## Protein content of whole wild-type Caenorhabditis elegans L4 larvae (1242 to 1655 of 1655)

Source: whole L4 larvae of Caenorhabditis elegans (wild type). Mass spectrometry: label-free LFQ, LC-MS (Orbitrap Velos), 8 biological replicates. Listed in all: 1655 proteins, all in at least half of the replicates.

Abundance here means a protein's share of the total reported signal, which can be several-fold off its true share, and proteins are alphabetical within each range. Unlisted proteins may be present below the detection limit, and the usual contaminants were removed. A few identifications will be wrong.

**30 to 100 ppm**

| gene | protein |
| --- | --- |
| acs-17 | long-chain-fatty-acid--CoA ligase |
| adr-1 | A-to-I RNA editing regulator adr-1 |
| agl-1 | Glycogen debranching enzyme |
| alh-5 | Aldehyde dehydrogenase |
| apg-1 | AP-1 complex subunit gamma |
| arl-1 | ADP-ribosylation factor-like protein 1 |
| arrd-25 | Arrestin C-terminal-like domain-containing protein |
| arx-6 | Probable actin-related protein 2/3 complex subunit 4 |
| atic-1 | Bifunctional purine biosynthesis protein ATIC |
| byn-1 | Uncharacterized protein byn-1 |
| C02B10.4 | RRM domain-containing protein |
| C12D12.1 | IgGFc_binding domain-containing protein |
| C26B9.5 | Serine protease K12H4.7 |
| C27H6.8 | MYG1 protein C27H6.8 |
| C29F7.3 | UMP-CMP kinase 1 |
| C39D10.8 | DUF4440 domain-containing protein |
| C51E3.9 | Methyltransf_11 domain-containing protein |
| cash-1 | Striatin N-terminal domain-containing protein |
| cbl-1 | plant cystathionine gamma-synthase |
| cdr-4 | CaDmium Responsive |
| cec-1 | Chromo domain-containing protein cec-1 |
| CELE_D1022.4 | Dienelactone hydrolase domain-containing protein |
| CELE_F10E7.5 | Ribosome assembly factor mrt4 |
| CELE_F38A1.8 | SRP54-type proteins GTP-binding domain-containing protein |
| CELE_F38B6.4 | Trifunctional purine biosynthetic protein adenosine-3 |
| CELE_F49D11.10 | WD_REPEATS_REGION domain-containing protein |
| CELE_R148.3 | DUF2846 domain-containing protein |
| CELE_T01D3.6 | IgGFc-binding protein-like |
| CELE_T03G6.3 | Ectonucleotide pyrophosphatase/phosphodiesterase family member 6 |
| CELE_T10B5.3 | Small-subunit processome Utp12 domain-containing protein |
| CELE_T12B3.3 | GP-PDE domain-containing protein |
| CELE_T25B9.1 | Aminotransferase class I/classII large domain-containing protein |
| CELE_VF13D12L.3 | Malate dehydrogenase |
| CELE_Y42H9AR.1 | PDZ GRASP-type domain-containing protein |
| CELE_Y49G5A.1 | BPTI/Kunitz inhibitor domain-containing protein |
| CELE_ZK1058.9 | Uncharacterized protein |
| CELE_ZK1321.4 | PDZ domain-containing protein |
| CELE_ZK829.7 | Enoyl reductase (ER) domain-containing protein |
| cey-3 | CSD domain-containing protein |
| clec-150 | C-type lectin domain-containing protein |
| clec-65 | C-type lectin domain-containing protein |
| col-10 | Cuticle collagen 10 |
| cor-1 | Coronin-like protein cor-1 |
| cpi-1 | Cystatin cpi-1 |
| cpn-1 | CPN-1 |
| ctl-1 | Catalase-2 |
| daf-31 | N-alpha-acetyltransferase daf-31 |
| dao-3 | C-1-tetrahydrofolate synthase, cytoplasmic |
| dcap-1 | mRNA-decapping enzyme 1 |
| ddx-15 | Pre-mRNA-splicing factor ATP-dependent RNA helicase ddx-15 |
| del-6 | Amiloride-sensitive sodium channel |
| dhs-13 | DeHydrogenases, Short chain |
| djr-1.1 | Glutathione-independent glyoxalase DJR-1.1 |
| dnc-2 | Probable dynactin subunit 2 |
| dnj-11 | DnaJ homolog subfamily C member 2 |
| dnj-20 | DnaJ homolog dnj-20 |
| dpf-4 | Peptidase S9 prolyl oligopeptidase catalytic domain-containing protein |
| dpy-30 | Dosage compensation protein dpy-30 |
| drp-1 | Dynamin-1-like protein drp-1 |
| dtmk-1 | Thymidylate kinase |
| dyci-1 | WD_REPEATS_REGION domain-containing protein |
| dyn-1 | Dynamin |
| ebp-1 | Microtubule End Binding Protein |
| egl-30 | Guanine nucleotide-binding protein subunit alpha |
| eif-2A | Eukaryotic translation initiation factor 2A |
| elb-1 | RNA polymerase II transcription factor SIII p18 subunit |
| elc-1 | Elongin-C |
| elo-2 | Long chain fatty acid elongase 2 |
| emc-1 | ER membrane protein complex subunit 1 |
| ent-1 | Equilibrative nucleoside transporter 1 |
| eppl-1 | Ethanolamine-phosphate phospho-lyase homolog 1 |
| F09E5.8 | Pyridoxal phosphate homeostasis protein |
| F25G6.8 | Signal recognition particle 14 kDa protein |
| far-3 | Fatty-acid and retinol-binding protein 1 |
| fard-1 | Fatty acyl-CoA reductase |
| faxc-1 | GST N-terminal domain-containing protein |
| frm-1 | Moesin/ezrin/radixin homolog 1 |
| gbf-1 | Golgi-specific brefeldin A-resistance guanine nucleotide exchange factor 1 homolog |
| gcs-1 | Glutamate--cysteine ligase |
| gfat-1 | glutamine--fructose-6-phosphate transaminase (isomerizing) |
| glt-1 | Excitatory amino acid transporter |
| gsk-3 | Glycogen synthase kinase-3 |
| gst-42 | Probable maleylacetoacetate isomerase |
| hacd-1 | 3-hydroxyacyl-CoA dehydrogenase |
| haly-1 | Histidine ammonia-lyase |
| hil-4 | Histone H1.4 |
| hil-5 | Histone H1.5 |
| him-4 | Ig-like domain-containing protein |
| hint-1 | Histidine triad nucleotide-binding protein 1 |
| ile-2 | L-type lectin-like domain-containing protein |
| K05C4.2 | Protein jagunal homolog |
| kgb-1 | GLH-binding kinase 1 |
| klc-2 | Kinesin light chain |
| lbp-4 | Fatty acid-binding protein homolog 4 |
| let-711 | CCR4-NOT transcription complex subunit let-711 |
| letm-1 | Mitochondrial proton/calcium exchanger protein |
| lon-8 | Protein lon-8 |
| lpr-6 | LiPocalin-Related protein |
| lro-1 | Lysosome-Related Organelle protein |
| mct-4 | Major facilitator superfamily (MFS) profile domain-containing protein |
| metl-13 | Methyltransferase domain-containing protein |
| mlc-4 | Myosin regulatory light chain |
| mlt-8 | Uncharacterized protein |
| mppa-1 | Mitochondrial-processing peptidase subunit alpha |
| mrp-5 | Multidrug resistance-associated protein 5 |
| mrpl-44 | Large ribosomal subunit protein mL44 |
| mrps-22 | Mitochondrial Ribosomal Protein, Small |
| mrps-26 | Small ribosomal subunit protein mS26 |
| mrps-27 | Ig-like domain-containing protein |
| mrps-5 | Small ribosomal subunit protein uS5m |
| mrps-9 | Small ribosomal subunit protein uS9m |
| ncbp-1 | Nuclear cap-binding protein subunit 1 |
| nduo-1 | NADH-ubiquinone oxidoreductase chain 1 |
| ndus-8 | Probable NADH dehydrogenase [ubiquinone] iron-sulfur protein 8, mitochondrial |
| npl-4.2/npl-4.1 | Nuclear protein localization protein 4 homolog 2 |
| npp-12 | BIG2 domain-containing protein |
| npp-13 | Nuclear pore protein |
| oig-2 | Ig-like domain-containing protein |
| pat-6 | Paralyzed arrest at two-fold protein 6 |
| pcp-2 | Peptidase S28 |
| pcyt-1 | Putative choline-phosphate cytidylyltransferase |
| pgam-5 | Serine/threonine-protein phosphatase Pgam5, mitochondrial |
| pmp-2 | Peroxisomal Membrane Protein related |
| poml-3 | SMP-30/Gluconolactonase/LRE-like region domain-containing protein |
| prdx-6 | Thioredoxin domain-containing protein |
| pyk-2 | Pyruvate kinase |
| R05D3.9/R05D3.10 | Uncharacterized protein R05D3.9 |
| rab-18 | Ras-related protein Rab-18 |
| rae-1 | mRNA export factor rae-1 |
| rde-12 | DEAD-box ATP-dependent RNA helicase rde-12 |
| rpac-19 | Probable DNA-directed RNA polymerases I and III subunit RPAC2 |
| rpac-40 | DNA-directed RNA polymerases I and III subunit RPAC1 |
| rsks-1 | Ribosomal protein S6 kinase beta |
| rsp-4 | Probable splicing factor, arginine/serine-rich 4 |
| sec-22 | Vesicle-trafficking protein SEC22b |
| slc-36.2 | Amino acid transporter transmembrane domain-containing protein |
| snb-1 | Synaptobrevin-1 |
| snx-3 | Sorting nexin-3 |
| spds-1 | PABS domain-containing protein |
| spp-14 | Saposin B-type domain-containing protein |
| stl-1 | Stomatin-like protein stl-1 |
| tank-1 | Poly [ADP-ribose] polymerase tankyrase |
| teg-4 | Splicing factor 3B subunit 3 |
| tmyb-1 | TOM1-like protein 2 |
| ttc-36 | Tetratricopeptide repeat protein 36 |
| ttr-31 | Transthyretin-like family protein |
| ttr-46 | Transthyretin-like protein 46 |
| ttr-47 | Transthyretin-like family protein |
| ttr-48 | Transthyretin-like family protein |
| ttr-51 | Transthyretin-like family protein |
| ttr-6 | Transthyretin-like family protein |
| tufm-2 | protein-synthesizing GTPase |
| uba-5 | Ubiquitin-like modifier-activating enzyme 5 |
| uev-1 | Ubiquitin-conjugating enzyme E2 variant 1 |
| ufd-3 | Ubiquitin fusion degradation protein 3 homolog |
| ugt-58 | Putative UDP-glucuronosyltransferase ugt-58 |
| unc-32 | V-type proton ATPase 116 kDa subunit a 1 |
| unc-43 | Calcium/calmodulin-dependent protein kinase type II |
| vem-1 | Protein vem-1 |
| vps-4 | vesicle-fusing ATPase |
| wago-1 | Argonaute protein wago-1 |
| xpo-1 | Importin N-terminal domain-containing protein |
| Y54E10A.10 | Ribosome production factor 2 homolog |
| Y92H12BL.1 | Threonylcarbamoyladenosine tRNA methylthiotransferase |
| zig-11 | Ig-like domain-containing protein |
| zipt-7.2 | Zinc transporter zipt-7.2 |
| ZK512.2 | Probable ATP-dependent RNA helicase DDX55 homolog |
| ZK632.4 | Probable mannose-6-phosphate isomerase |
| ZK673.2 | Probable adenylate kinase isoenzyme ZK673.2 |

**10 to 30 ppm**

| symbol | protein name |
| --- | --- |
| aagr-2 | P-type domain-containing protein |
| acdh-13 | Acyl-CoA dehydrogenase family member 9, mitochondrial |
| acin-1 | SAP domain-containing protein |
| acl-14 | Phospholipid/glycerol acyltransferase domain-containing protein |
| acn-1 | Inactive angiotensin-converting enzyme-related protein |
| agef-1 | SEC7 domain-containing protein |
| akap-1 | KH domain-containing protein akap-1 |
| alg-2 | Protein argonaute |
| aprt-1 | Adenine phosphoribosyltransferase |
| aps-1 | AP complex subunit sigma |
| arx-1 | Actin-related protein 3 |
| arx-3 | Actin-related protein 2/3 complex subunit |
| asns-2 | Asparagine synthetase [glutamine-hydrolyzing] |
| B0228.7 | S-methyl-5'-thioadenosine phosphorylase |
| B0379.1 | Uncharacterized protein |
| bbln-1 | Bublin coiled-coil protein |
| bli-1 | Cuticle collagen bli-1 |
| bus-5 | dTDP-D-glucose 4,6-dehydratase |
| C02F5.3 | Uncharacterized GTP-binding protein C02F5.3 |
| C05C8.7 | mannose-6-phosphate isomerase |
| C46C2.2 | Major facilitator superfamily (MFS) profile domain-containing protein |
| C49H3.3 | UPF0642 protein YBL028C |
| catp-8 | Probable manganese-transporting ATPase catp-8 |
| CELE_D1054.8 | DeHydrogenases, Short chain |
| CELE_F01F1.2 | COX assembly mitochondrial protein |
| CELE_F10A3.17 | DUF38 domain-containing protein |
| CELE_F17C8.9 | Aspartate dehydrogenase domain-containing protein |
| CELE_F21C10.7 | Ig-like domain-containing protein |
| CELE_F30F8.9 | Letm1 RBD domain-containing protein |
| CELE_F40G9.17 | 26S proteasome non-ATPase regulatory subunit 10 |
| CELE_F42C5.9 | PH domain-containing protein |
| CELE_F49C12.7 | CHK kinase-like domain-containing protein |
| CELE_F53B3.6 | RNA-binding protein 6 |
| CELE_F55B11.4 | UPAR/Ly6 domain-containing protein |
| CELE_F55F8.2 | ATP-dependent RNA helicase |
| CELE_F56D5.6 | Dentin sialophosphoprotein-like |
| CELE_M57.2 | Geranylgeranyl transferase type-2 subunit alpha |
| CELE_T01B7.5 | Sas10 C-terminal domain-containing protein |
| CELE_T02D1.8 | DUF4440 domain-containing protein |
| CELE_T04B8.5 | Solute carrier family 12 member 9 |
| CELE_W03F8.4 | EKC/KEOPS complex subunit TPRKB |
| CELE_Y102A11A.5 | MliC domain-containing protein |
| CELE_Y38E10A.22 | Armadillo-type protein |
| CELE_Y47G6A.18 | Golgi phosphoprotein 3 homolog sauron |
| CELE_Y47G6A.33 | C6 domain-containing protein |
| CELE_Y51H7C.13 | CC domain-containing protein |
| CELE_Y53G8AR.9 | C3H1-type domain-containing protein |
| CELE_Y54E10A.6 | B3/B4 tRNA-binding domain-containing protein |
| CELE_Y54H5A.2 | Protein HGH1 homolog |
| CELE_Y55F3AR.2 | Thioredoxin domain-containing protein |
| CELE_Y56A3A.7 | Homeobox protein cut-like |
| CELE_Y82E9BR.14 | Glycolipid transfer protein domain-containing protein |
| CELE_ZK1025.3 | Methyltransferase FkbM domain-containing protein |
| CELE_ZK1098.11 | Protein NATD1 |
| CELE_ZK84.1 | Flocculation protein FLO11 |
| CELE_ZK856.7 | Secreted protein |
| cest-33 | Esterase cest-33 |
| clec-41 | Cubilin |
| col-155 | Putative cuticle collagen 155 |
| col-38 | Cuticle collagen 38 |
| comt-3 | Catechol O-methyltransferase domain-containing protein 1 |
| coq-5 | 2-methoxy-6-polyprenyl-1,4-benzoquinol methylase, mitochondrial |
| coq-8 | Atypical kinase coq-8, mitochondrial |
| cpi-2 | Cystatin cpi-2 |
| cps-6 | Endonuclease G, mitochondrial |
| ctg-2 | CRAL-TRIO domain-containing protein |
| czw-1 | Centromere/kinetochore protein zw10 homolog |
| D2023.4 | Thialysine N-epsilon-acetyltransferase |
| dbn-1 | DreBriN 1/DreBriN-like (Where Drebrin is from Developmentally REgulated BRaIN protein) family homolog |
| ddx-27 | RNA helicase |
| dhp-1 | Dihydropyrimidinase 1 |
| dhs-19 | DeHydrogenases, Short chain |
| dhs-22 | DeHydrogenases, Short chain |
| dhs-24 | Retinol dehydrogenase 13 |
| did-2 | Charged multivesicular body protein 1b |
| dli-1 | Dynein light intermediate chain |
| dnj-7 | J domain-containing protein |
| dpf-3 | Dipeptidyl Peptidase Four (IV) family |
| ebp-2 | Calponin homology domain-containing protein |
| ecps-1 | Proteasome component Ecm29 N-terminal domain-containing protein |
| eelo-2 | Peptidase M3A/M3B catalytic domain-containing protein |
| emg-1 | Ribosomal RNA small subunit methyltransferase nep-1 |
| epn-1 | ENTH domain-containing protein |
| F23B12.7 | Uncharacterized protein F23B12.7 |
| fbxa-64 | F-box domain-containing protein |
| fmo-1 | Dimethylaniline monooxygenase |
| gei-15 | GEX Interacting protein |
| ges-1 | Gut esterase 1 |
| glf-1 | Amine oxidase domain-containing protein |
| glrx-22 | Glutaredoxin domain-containing protein |
| grl-15 | Ground-like domain-containing protein |
| grl-7 | Ground-like domain-containing protein |
| gsto-1 | Glutathione transferase omega-1 |
| hda-1 | Histone deacetylase 1 |
| ifd-2 | Intermediate filament protein ifd-2 |
| ifo-1 | Intermediate Filament Organize |
| inx-12 | Innexin-12 |
| ipp-5 | Probable type I inositol 1,4,5-trisphosphate 5-phosphatase |
| kin-10 | Casein kinase II subunit beta |
| kola-5 | EGF-like domain-containing protein |
| lcmt-1 | Leucine carboxyl methyltransferase 1 |
| let-418 | Protein let-418 |
| lpr-4 | LiPocalin-Related protein |
| lpr-5 | LiPocalin-Related protein |
| lsm-8 | U6 snRNA-associated Sm-like protein LSm8 |
| lys-2 | Lysozyme-like protein 2 |
| lys-7 | Lysozyme-like protein 7 |
| mop-25.1 | MO25 (MOuse embryo scaffolding Protein) homolog |
| mpst-1 | Putative thiosulfate sulfurtransferase mpst-1 |
| mrpl-10 | Large ribosomal subunit protein uL10m |
| mrpl-15 | Large ribosomal subunit protein uL15m |
| mrpl-4 | Large ribosomal subunit protein uL4m |
| mrpl-40 | Large ribosomal subunit protein mL40 |
| mrps-10 | Small ribosomal subunit protein uS10m |
| mrps-15 | Small ribosomal subunit protein uS15m |
| mrps-17 | Small ribosomal subunit protein uS17m |
| mrps-18b | 28S ribosomal protein S18-2, mitochondrial |
| mrps-30 | Mitochondrial Ribosomal Protein, Small |
| mrps-7 | Small ribosomal subunit protein uS7m |
| msa-1 | Transmembrane protein |
| msi-1 | RNA-binding protein Musashi homolog 1 |
| mtrr-1 | Methionine synthase reductase |
| nath-10 | RNA cytidine acetyltransferase |
| nck-1 | NCK (Non-Catalytic region of tyrosine Kinase) adaptor protein family |
| nduv-3 | NADH dehydrogenase [ubiquinone] flavoprotein 3, mitochondrial |
| nid-1 | Nidogen |
| nit-1 | CN hydrolase domain-containing protein |
| nmy-2 | Non-muscle myosin heavy chain II |
| npp-11 | Nsp1_C domain-containing protein |
| npp-20 | Protein SEC13 homolog |
| npp-21 | TPR_MLP1_2 domain-containing protein |
| nspg-6 | DUF19 domain-containing protein |
| nubp-1 | Cytosolic Fe-S cluster assembly factor NUBP1 homolog |
| odr-8 | Ufm1-specific protease |
| otub-1 | Ubiquitin thioesterase otubain-like |
| pat-2 | Integrin alpha pat-2 |
| pcn-1 | Proliferating cell nuclear antigen |
| pfas-1 | Probable phosphoribosylformylglycinamidine synthase |
| pgp-1 | Multidrug resistance protein pgp-1 |
| pinn-1 | Peptidyl-prolyl cis-trans isomerase |
| pmp-1 | ABC transporter domain-containing protein |
| pqn-74 | Chitin-binding type-2 domain-containing protein |
| prdh-1 | Proline dehydrogenase 1, mitochondrial |
| pro-3 | Protein SDA1 homolog |
| prx-19 | Putative peroxisomal biogenesis factor 19 |
| Q19583 | Uridine kinase |
| Q5CCJ3 | Putative rRNA methyltransferase |
| Q9N4A5 | Hexokinase |
| ragc-1 | Ras-related GTP-binding protein C |
| rbm-26 | RRM domain-containing protein |
| rcs-1 | RING-type domain-containing protein |
| rhi-1 | Probable rho GDP-dissociation inhibitor |
| rme-8 | J domain-containing protein |
| rnp-3 | RRM domain-containing protein |
| rpa-2 | Replication protein A C-terminal domain-containing protein |
| rpb-5 | DNA-directed RNA polymerases I, II, and III subunit RPABC1 |
| rpoa-2 | DNA-directed RNA polymerase I subunit RPA2 homolog |
| rrsr-1 | Ribosome biogenesis regulatory protein homolog |
| rsl-24D1 | Probable ribosome biogenesis protein RLP24 |
| rsu-1 | Ras suppressor protein 1 |
| sec-24.2 | Yeast SEC homolog |
| selt-1.1 | Thioredoxin reductase-like selenoprotein T homolog selt-1.1 |
| sftb-1 | Splicing factor 3B subunit 1 domain-containing protein |
| sftb-2 | PSP proline-rich domain-containing protein |
| sfxn-1.5 | Sideroflexin |
| sly-1 | Sec1 family domain-containing protein 1 |
| snap-1 | Alpha-soluble NSF attachment protein |
| soc-2 | Leucine-rich repeat protein soc-2 |
| spcs-1 | Signal peptidase complex subunit 1 |
| sph-1 | MARVEL domain-containing protein |
| spig-9 | Minor capsid protein |
| srlf-7 | SXP/RAL-2 family protein Ani s 5-like cation-binding domain-containing protein |
| sup-36 | SUPpressor |
| sur-6 | Serine/threonine-protein phosphatase 2A regulatory subunit sur-6 |
| T23D8.3 | Protein LTV1 homolog |
| T25E4.1 | Uncharacterized protein T25E4.1 |
| taap-1 | TAil-Anchored Protein |
| tag-151 | Pre-rRNA-processing protein TSR1 homolog |
| tag-297 | ShKT domain-containing protein |
| tag-335 | Mannose-1-phosphate guanylyltransferase catalytic subunit beta |
| tcer-1 | Transcription elongation regulator 1 |
| timm-17B.1 | Probable mitochondrial import inner membrane translocase subunit tim-17B.1 |
| tmed-3 | GOLD domain-containing protein |
| tpan-1 | Antitoxin |
| trd-1 | Tetratricopeptide repeat-containing protein trd-1 |
| ttll-12 | Tubulin--tyrosine ligase-like protein 12 |
| ttr-17 | Transthyretin-like family protein |
| ttr-25 | TransThyretin-Related family domain |
| ubc-14 | Ubiquitin-conjugating enzyme E2 G2 |
| ubc-20 | UBC core domain-containing protein |
| ubxn-4 | UBX domain-containing protein 4 |
| ufbp-1 | DDRGK domain-containing protein 1 |
| ufc-1 | Ubiquitin-fold modifier-conjugating enzyme 1 |
| ufl-1 | E3 UFM1-protein ligase 1 homolog |
| ugt-46 | Putative UDP-glucuronosyltransferase ugt-46 |
| ugt-49 | UDP-glucuronosyltransferase |
| unc-115 | Actin-binding lim zn-finger protein limatin involved in axon guidance |
| unc-18 | Acetylcholine regulator unc-18 |
| unc-73 | DH domain-containing protein |
| uso-1 | Uso1_p115_head domain-containing protein |
| vps-35 | Vacuolar protein sorting-associated protein 35 |
| xpo-2 | Exportin-2 |
| xrn-2 | 5'-3' exoribonuclease 2 homolog |
| Y37D8A.2 | Putative phospholipase B-like 1 |
| Y39B6A.33 | Ribosome biogenesis protein NOP53 |
| Y43F8C.13 | Nucleoside hydrolase |
| Y48B6A.1 | Ribosome biogenesis protein BOP1 homolog |
| Y51H4A.7 | Probable urocanate hydratase |
| Y92H12BR.3 | Uncharacterized protein Y92H12BR.3 |
| ZC412.3 | Uncharacterized protein ZC412.3 |
| ZK1098.4 | Translation initiation factor eIF2B subunit alpha |
| zyg-9 | Zygote defective protein 9 |

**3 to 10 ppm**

| gene | protein name |
| --- | --- |
| 2O16 | 2O16 |
| ama-1 | DNA-directed RNA polymerase II subunit RPB1 |
| C35D10.1 | ER membrane protein complex subunit 7 homolog |
| C47D12.2 | Dymeclin |
| CELE_K08D8.6 | CUB_2 domain-containing protein |
| CELE_R04B5.5 | Sorbitol dehydrogenase |
| CELE_T05H10.1 | Ubiquitin carboxyl-terminal hydrolase |
| CELE_T13H5.8 | Lipid scramblase CLPTM1L |
| CELE_Y25C1A.13 | Delta(3,5)-Delta(2,4)-dienoyl-CoA isomerase, mitochondrial |
| CELE_Y57A10A.27 | Armadillo repeat-containing protein 4 |
| CELE_ZC204.12 | MATH domain-containing protein |
| cest-17 | Carboxylic ester hydrolase |
| crn-2 | Deoxyribonuclease TATDN1 |
| csn-3 | COP9 signalosome complex subunit 3 |
| dnj-10 | DnaJ homolog dnj-10 |
| emb-5 | Suppressor of Ty 6 homolog |
| gldi-11 | SURF6 homolog gldi-11 |
| hum-5 | Myosin IA |
| lsm-1 | U6 snRNA-associated Sm-like protein LSm1 |
| mon-2 | Monensin-resistant homolog 2 |
| mrpl-19 | Large ribosomal subunit protein bL19m |
| osm-11 | Notch ligand osm-11 |
| pus-1 | tRNA pseudouridine synthase |
| rnst-2 | Ribonuclease T2 protein rnst-2 |
| rpoa-1 | DNA-directed RNA polymerase |
| scyl-1 | Protein kinase domain-containing protein |
| sec-31 | WD_REPEATS_REGION domain-containing protein |
| T20B12.3 | Uncharacterized protein T20B12.3 |
| T27F2.1 | Uncharacterized protein T27F2.1 |
| ubxn-2 | UBX domain-containing protein 2 |
| vps-25 | Vacuolar protein-sorting-associated protein 25 |
| Y74C10AM.1 | Iron-sulfur clusters transporter ABCB7, mitochondrial |

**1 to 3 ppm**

| gene | protein |
| --- | --- |
| vwa-8 | ATPase dynein-related AAA domain-containing protein |